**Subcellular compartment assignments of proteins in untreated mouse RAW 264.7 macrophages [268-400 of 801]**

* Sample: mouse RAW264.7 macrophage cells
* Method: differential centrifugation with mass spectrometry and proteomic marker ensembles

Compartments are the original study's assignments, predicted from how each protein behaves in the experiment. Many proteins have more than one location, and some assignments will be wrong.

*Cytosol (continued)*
{"Gene": "Tars1", "Protein id": "Q9D0R2", "Name": "Threonine--tRNA ligase 1, cytoplasmic", "Note": ""}
{"Gene": "Tcea1", "Protein id": "P10711", "Name": "Transcription elongation factor A protein 1", "Note": "UniProt gives nucleus"}
{"Gene": "Tcp1", "Protein id": "P11983", "Name": "T-complex protein 1 subunit alpha", "Note": ""}
{"Gene": "Tial1", "Protein id": "P70318", "Name": "Nucleolysin TIAR", "Note": ""}
{"Gene": "Tkt", "Protein id": "P40142", "Name": "Transketolase", "Note": ""}
{"Gene": "Tnfaip2", "Protein id": "Q61333", "Name": "Tumor necrosis factor alpha-induced protein 2", "Note": ""}
{"Gene": "Tollip", "Protein id": "Q9QZ06", "Name": "Toll-interacting protein", "Note": ""}
{"Gene": "Tpm4", "Protein id": "Q6IRU2", "Name": "Tropomyosin alpha-4 chain", "Note": ""}
{"Gene": "Tpp2", "Protein id": "Q64514", "Name": "Tripeptidyl-peptidase 2", "Note": ""}
{"Gene": "Tpt1", "Protein id": "P63028", "Name": "Translationally-controlled tumor protein", "Note": ""}
{"Gene": "Trmt112", "Protein id": "Q9DCG9", "Name": "Multifunctional methyltransferase subunit TRM112-like protein", "Note": ""}
{"Gene": "Trnt1", "Protein id": "Q8K1J6", "Name": "CCA tRNA nucleotidyltransferase 1, mitochondrial", "Note": ""}
{"Gene": "Tsr1", "Protein id": "Q5SWD9", "Name": "Pre-rRNA-processing protein TSR1 homolog", "Note": "UniProt gives nucleus and nucleolus"}
{"Gene": "Tuba4a", "Protein id": "P68368", "Name": "Tubulin alpha-4A chain", "Note": ""}
{"Gene": "Tubb4b", "Protein id": "P68372", "Name": "Tubulin beta-4B chain", "Note": ""}
{"Gene": "Tubb5", "Protein id": "P99024", "Name": "Tubulin beta-5 chain", "Note": ""}
{"Gene": "Tubb6", "Protein id": "Q922F4", "Name": "Tubulin beta-6 chain", "Note": ""}
{"Gene": "Twf2", "Protein id": "Q9Z0P5", "Name": "Twinfilin-2", "Note": ""}
{"Gene": "Txn", "Protein id": "P10639", "Name": "Thioredoxin", "Note": ""}
{"Gene": "Txnl1", "Protein id": "Q8CDN6", "Name": "Thioredoxin-like protein 1", "Note": ""}
{"Gene": "Uba1", "Protein id": "Q02053", "Name": "Ubiquitin-like modifier-activating enzyme 1", "Note": ""}
{"Gene": "Ube2k", "Protein id": "P61087", "Name": "Ubiquitin-conjugating enzyme E2 K", "Note": ""}
{"Gene": "Ube2m", "Protein id": "P61082", "Name": "NEDD8-conjugating enzyme Ubc12", "Note": ""}
{"Gene": "Ufm1", "Protein id": "P61961", "Name": "Ubiquitin-fold modifier 1", "Note": ""}
{"Gene": "Uso1", "Protein id": "Q9Z1Z0", "Name": "General vesicular transport factor p115", "Note": ""}
{"Gene": "Usp14", "Protein id": "Q9JMA1", "Name": "Ubiquitin carboxyl-terminal hydrolase 14", "Note": ""}
{"Gene": "Usp5", "Protein id": "P56399", "Name": "Ubiquitin carboxyl-terminal hydrolase 5", "Note": ""}
{"Gene": "Usp7", "Protein id": "Q6A4J8", "Name": "Ubiquitin carboxyl-terminal hydrolase 7", "Note": ""}
{"Gene": "Vars1", "Protein id": "Q9Z1Q9", "Name": "Valine--tRNA ligase", "Note": ""}
{"Gene": "Vat1", "Protein id": "Q62465", "Name": "Synaptic vesicle membrane protein VAT-1 homolog", "Note": ""}
{"Gene": "Vcl", "Protein id": "Q64727", "Name": "Vinculin", "Note": ""}
{"Gene": "Vcp", "Protein id": "Q01853", "Name": "Transitional endoplasmic reticulum ATPase", "Note": ""}
{"Gene": "Vim", "Protein id": "P20152", "Name": "Vimentin", "Note": ""}
{"Gene": "Vps36", "Protein id": "Q91XD6", "Name": "Vacuolar protein-sorting-associated protein 36", "Note": ""}
{"Gene": "Vwa5a", "Protein id": "Q99KC8", "Name": "von Willebrand factor A domain-containing protein 5A", "Note": ""}
{"Gene": "Wars1", "Protein id": "P32921", "Name": "Tryptophan--tRNA ligase, cytoplasmic", "Note": ""}
{"Gene": "Wdr1", "Protein id": "O88342", "Name": "WD repeat-containing protein 1", "Note": ""}
{"Gene": "Wdr77", "Protein id": "Q99J09", "Name": "Methylosome protein WDR77", "Note": ""}
{"Gene": "Ykt6", "Protein id": "Q9CQW1", "Name": "Synaptobrevin homolog YKT6", "Note": ""}
{"Gene": "Ywhae", "Protein id": "P62259", "Name": "14-3-3 protein epsilon", "Note": ""}
{"Gene": "Ywhag", "Protein id": "P61982", "Name": "14-3-3 protein gamma", "Note": ""}
{"Gene": "Ywhah", "Protein id": "P68510", "Name": "14-3-3 protein eta", "Note": ""}
{"Gene": "Ywhaq", "Protein id": "P68254", "Name": "14-3-3 protein theta", "Note": ""}
{"Gene": "Ywhaz", "Protein id": "P63101", "Name": "14-3-3 protein zeta/delta", "Note": ""}

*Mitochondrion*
{"Symbol": "Abcb7", "Accession": "Q61102", "Protein": "Iron-sulfur clusters transporter ABCB7, mitochondrial", "Note": ""}
{"Symbol": "Acaa2", "Accession": "Q8BWT1", "Protein": "3-ketoacyl-CoA thiolase, mitochondrial", "Note": ""}
{"Symbol": "Acadl", "Accession": "P51174", "Protein": "Long-chain specific acyl-CoA dehydrogenase, mitochondrial", "Note": ""}
{"Symbol": "Acadm", "Accession": "P45952", "Protein": "Medium-chain specific acyl-CoA dehydrogenase, mitochondrial", "Note": ""}
{"Symbol": "Acadsb", "Accession": "Q9DBL1", "Protein": "Short/branched chain specific acyl-CoA dehydrogenase, mitochondrial", "Note": ""}
{"Symbol": "Acadvl", "Accession": "P50544", "Protein": "Very long-chain specific acyl-CoA dehydrogenase, mitochondrial", "Note": ""}
{"Symbol": "Acat1", "Accession": "Q8QZT1", "Protein": "Acetyl-CoA acetyltransferase, mitochondrial", "Note": ""}
{"Symbol": "Aco2", "Accession": "Q99KI0", "Protein": "Aconitate hydratase, mitochondrial", "Note": ""}
{"Symbol": "Acot13", "Accession": "Q9CQR4", "Protein": "Acyl-coenzyme A thioesterase 13", "Note": ""}
{"Symbol": "Acot2", "Accession": "Q9QYR9", "Protein": "Acyl-coenzyme A thioesterase 2, mitochondrial", "Note": ""}
{"Symbol": "Acot9", "Accession": "Q9R0X4", "Protein": "Acyl-coenzyme A thioesterase 9, mitochondrial", "Note": ""}
{"Symbol": "Acp6", "Accession": "Q8BP40", "Protein": "Lysophosphatidic acid phosphatase type 6", "Note": ""}
{"Symbol": "Acsf3", "Accession": "Q3URE1", "Protein": "Malonate--CoA ligase ACSF3, mitochondrial", "Note": ""}
{"Symbol": "Afg3l2", "Accession": "Q8JZQ2", "Protein": "Mitochondrial inner membrane m-AAA protease component AFG3L2", "Note": ""}
{"Symbol": "Agpat5", "Accession": "Q9D1E8", "Protein": "1-acyl-sn-glycerol-3-phosphate acyltransferase epsilon", "Note": ""}
{"Symbol": "Aifm1", "Accession": "Q9Z0X1", "Protein": "Apoptosis-inducing factor 1, mitochondrial", "Note": ""}
{"Symbol": "Ak2", "Accession": "Q9WTP6", "Protein": "Adenylate kinase 2, mitochondrial", "Note": ""}
{"Symbol": "Ak3", "Accession": "Q9WTP7", "Protein": "GTP:AMP phosphotransferase AK3, mitochondrial", "Note": ""}
{"Symbol": "Ak4", "Accession": "Q9WUR9", "Protein": "Adenylate kinase 4, mitochondrial", "Note": ""}
{"Symbol": "Aldh18a1", "Accession": "Q9Z110", "Protein": "Delta-1-pyrroline-5-carboxylate synthase", "Note": ""}
{"Symbol": "Aldh1l2", "Accession": "Q8K009", "Protein": "Mitochondrial 10-formyltetrahydrofolate dehydrogenase", "Note": ""}
{"Symbol": "Aldh2", "Accession": "P47738", "Protein": "Aldehyde dehydrogenase, mitochondrial", "Note": ""}
{"Symbol": "Aldh4a1", "Accession": "Q8CHT0", "Protein": "Delta-1-pyrroline-5-carboxylate dehydrogenase, mitochondrial", "Note": ""}
{"Symbol": "Atad1", "Accession": "Q9D5T0", "Protein": "Outer mitochondrial transmembrane helix translocase", "Note": ""}
{"Symbol": "Atad3a", "Accession": "Q925I1", "Protein": "ATPase family AAA domain-containing protein 3A", "Note": ""}
{"Symbol": "Atp5f1a", "Accession": "Q03265", "Protein": "ATP synthase F(1) complex subunit alpha, mitochondrial", "Note": ""}
{"Symbol": "Atp5f1b", "Accession": "P56480", "Protein": "ATP synthase F(1) complex catalytic subunit beta, mitochondrial", "Note": ""}
{"Symbol": "Atp5f1c", "Accession": "Q91VR2", "Protein": "ATP synthase F(1) complex subunit gamma, mitochondrial", "Note": ""}
{"Symbol": "Atp5f1d", "Accession": "Q9D3D9", "Protein": "ATP synthase F(1) complex subunit delta, mitochondrial", "Note": ""}
{"Symbol": "Atp5f1e", "Accession": "P56382", "Protein": "ATP synthase F(1) complex subunit epsilon, mitochondrial", "Note": ""}
{"Symbol": "Atp5me", "Accession": "Q06185", "Protein": "ATP synthase F(0) complex subunit e, mitochondrial", "Note": ""}
{"Symbol": "Atp5mf", "Accession": "P56135", "Protein": "ATP synthase F(0) complex subunit f, mitochondrial", "Note": ""}
{"Symbol": "Atp5pb", "Accession": "Q9CQQ7", "Protein": "ATP synthase peripheral stalk subunit b, mitochondrial", "Note": ""}
{"Symbol": "Atp5pd", "Accession": "Q9DCX2", "Protein": "ATP synthase peripheral stalk subunit d, mitochondrial", "Note": ""}
{"Symbol": "Atp5po", "Accession": "Q9DB20", "Protein": "ATP synthase peripheral stalk subunit OSCP, mitochondrial", "Note": ""}
{"Symbol": "Bcat2", "Accession": "O35855", "Protein": "Branched-chain-amino-acid aminotransferase, mitochondrial", "Note": ""}
{"Symbol": "Bckdha", "Accession": "A0A0U1RPK5", "Protein": "2-oxoisovalerate dehydrogenase subunit alpha", "Note": ""}
{"Symbol": "Bckdhb", "Accession": "Q6P3A8", "Protein": "2-oxoisovalerate dehydrogenase subunit beta, mitochondrial", "Note": ""}
{"Symbol": "Bcl2l13", "Accession": "P59017", "Protein": "Bcl-2-like protein 13", "Note": ""}
{"Symbol": "Bdh1", "Accession": "Q80XN0", "Protein": "D-beta-hydroxybutyrate dehydrogenase, mitochondrial", "Note": ""}
{"Symbol": "Bola1", "Accession": "Q9D8S9", "Protein": "BolA-like protein 1", "Note": ""}
{"Symbol": "Bphl", "Accession": "Q8R164", "Protein": "Serine hydrolase BPHL", "Note": ""}
{"Symbol": "C1qbp", "Accession": "Q8R5L1", "Protein": "Complement component 1 Q subcomponent-binding protein, mitochondrial", "Note": ""}
{"Symbol": "Cd40", "Accession": "P27512", "Protein": "Tumor necrosis factor receptor superfamily member 5", "Note": "UniProt gives cell membrane and secreted"}
{"Symbol": "Chchd3", "Accession": "Q9CRB9", "Protein": "MICOS complex subunit Mic19", "Note": ""}
{"Symbol": "Clpb", "Accession": "Q60649", "Protein": "Mitochondrial disaggregase", "Note": ""}
{"Symbol": "Clpp", "Accession": "O88696", "Protein": "ATP-dependent Clp protease proteolytic subunit, mitochondrial", "Note": ""}
{"Symbol": "Clpx", "Accession": "Q9JHS4", "Protein": "ATP-dependent clpX-like chaperone, mitochondrial", "Note": ""}
{"Symbol": "Comtd1", "Accession": "Q8BIG7", "Protein": "Catechol O-methyltransferase domain-containing protein 1", "Note": "UniProt gives membrane"}
{"Symbol": "Cox4i1", "Accession": "P19783", "Protein": "Cytochrome c oxidase subunit 4 isoform 1, mitochondrial", "Note": ""}
{"Symbol": "Cox5a", "Accession": "P12787", "Protein": "Cytochrome c oxidase subunit 5A, mitochondrial", "Note": ""}
{"Symbol": "Cox5b", "Accession": "A0A0A6YVR0", "Protein": "Cytochrome c oxidase subunit 5B", "Note": ""}
{"Symbol": "Cpox", "Accession": "P36552", "Protein": "Oxygen-dependent coproporphyrinogen-III oxidase, mitochondrial", "Note": ""}
{"Symbol": "Cs", "Accession": "Q9CZU6", "Protein": "Citrate synthase, mitochondrial", "Note": ""}
{"Symbol": "Cyb5b", "Accession": "Q9CQX2", "Protein": "Cytochrome b5 type B", "Note": ""}
{"Symbol": "Cyb5r1", "Accession": "Q9DB73", "Protein": "NADH-cytochrome b5 reductase 1", "Note": "UniProt gives membrane"}
{"Symbol": "Cyc1", "Accession": "Q9D0M3", "Protein": "Cytochrome c1, heme protein, mitochondrial", "Note": ""}
{"Symbol": "Cycs", "Accession": "P62897", "Protein": "Cytochrome c, somatic", "Note": ""}
{"Symbol": "Dars2", "Accession": "Q8BIP0", "Protein": "Aspartate--tRNA ligase, mitochondrial", "Note": ""}
{"Symbol": "Dbt", "Accession": "P53395", "Protein": "Lipoamide acyltransferase component of branched-chain alpha-keto acid dehydrogenase complex, mitochondrial", "Note": ""}
{"Symbol": "Dglucy", "Accession": "Q8BH86", "Protein": "D-glutamate cyclase, mitochondrial", "Note": ""}
{"Symbol": "Dhx30", "Accession": "Q99PU8", "Protein": "ATP-dependent RNA helicase DHX30", "Note": ""}
{"Symbol": "Dlat", "Accession": "Q8BMF4", "Protein": "Dihydrolipoyllysine-residue acetyltransferase component of pyruvate dehydrogenase complex, mitochondrial", "Note": ""}
{"Symbol": "Dlst", "Accession": "Q9D2G2", "Protein": "Dihydrolipoyllysine-residue succinyltransferase component of 2-oxoglutarate dehydrogenase complex, mitochondrial", "Note": ""}
{"Symbol": "Dnaja3", "Accession": "Q99M87", "Protein": "DnaJ homolog subfamily A member 3, mitochondrial", "Note": ""}
{"Symbol": "Dnajc11", "Accession": "Q5U458", "Protein": "DnaJ homolog subfamily C member 11", "Note": ""}
{"Symbol": "Echs1", "Accession": "Q8BH95", "Protein": "Enoyl-CoA hydratase, mitochondrial", "Note": ""}
{"Symbol": "Eci1", "Accession": "P42125", "Protein": "Enoyl-CoA delta isomerase 1, mitochondrial", "Note": ""}
{"Symbol": "Etfa", "Accession": "Q99LC5", "Protein": "Electron transfer flavoprotein subunit alpha, mitochondrial", "Note": ""}
{"Symbol": "Etfb", "Accession": "Q9DCW4", "Protein": "Electron transfer flavoprotein subunit beta", "Note": ""}
{"Symbol": "Etfdh", "Accession": "Q921G7", "Protein": "Electron transfer flavoprotein-ubiquinone oxidoreductase, mitochondrial", "Note": ""}
{"Symbol": "Faf2", "Accession": "Q3TDN2", "Protein": "FAS-associated factor 2", "Note": "UniProt gives cytoplasm and lipid droplet"}
{"Symbol": "Fdxr", "Accession": "Q61578", "Protein": "NADPH:adrenodoxin oxidoreductase, mitochondrial", "Note": ""}
{"Symbol": "Fh", "Accession": "P97807", "Protein": "Fumarate hydratase, mitochondrial", "Note": ""}
{"Symbol": "Fkbp8", "Accession": "O35465", "Protein": "Peptidyl-prolyl cis-trans isomerase FKBP8", "Note": ""}
{"Symbol": "Gatd3", "Accession": "Q9D172", "Protein": "Glutamine amidotransferase-like class 1 domain-containing protein 3, mitochondrial", "Note": ""}
{"Symbol": "Gatm", "Accession": "Q9D964", "Protein": "Glycine amidinotransferase, mitochondrial", "Note": ""}
{"Symbol": "Gcat", "Accession": "O88986", "Protein": "2-amino-3-ketobutyrate coenzyme A ligase, mitochondrial", "Note": ""}
{"Symbol": "Gfm1", "Accession": "Q8K0D5", "Protein": "Elongation factor G, mitochondrial", "Note": ""}
{"Symbol": "Gfm2", "Accession": "Q8R2Q4", "Protein": "Ribosome-releasing factor 2, mitochondrial", "Note": ""}
{"Symbol": "Gk", "Accession": "Q64516", "Protein": "Glycerol kinase", "Note": ""}
{"Symbol": "Glud1", "Accession": "P26443", "Protein": "Glutamate dehydrogenase 1, mitochondrial", "Note": ""}
{"Symbol": "Got2", "Accession": "P05202", "Protein": "Aspartate aminotransferase, mitochondrial", "Note": ""}
{"Symbol": "Gpd2", "Accession": "Q64521", "Protein": "Glycerol-3-phosphate dehydrogenase, mitochondrial", "Note": ""}
{"Symbol": "Grpel1", "Accession": "Q99LP6", "Protein": "GrpE protein homolog 1, mitochondrial", "Note": ""}
{"Symbol": "Hadh", "Accession": "Q61425", "Protein": "Hydroxyacyl-coenzyme A dehydrogenase, mitochondrial", "Note": ""}
{"Symbol": "Hadha", "Accession": "Q8BMS1", "Protein": "Trifunctional enzyme subunit alpha, mitochondrial", "Note": ""}
{"Symbol": "Hadhb", "Accession": "Q99JY0", "Protein": "Trifunctional enzyme subunit beta, mitochondrial", "Note": ""}
{"Symbol": "Hars2", "Accession": "Q99KK9", "Protein": "Histidine--tRNA ligase, mitochondrial", "Note": ""}